Title: Four and a half LIM domains protein 1 (F6PXR6) in Sus scrofa

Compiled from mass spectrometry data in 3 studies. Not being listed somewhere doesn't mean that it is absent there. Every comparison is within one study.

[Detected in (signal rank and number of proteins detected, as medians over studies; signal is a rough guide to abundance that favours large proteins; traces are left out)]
- vocal fold; #110 of 1600 (1 study)
- heart; #240 of 1400 (1 study)
- small intestine submucosa; #320 of 1300 (1 study)

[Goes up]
- 360 days vs 60 days of age [backfat of Ningxiang barrow pigs]: 2-fold (n=3)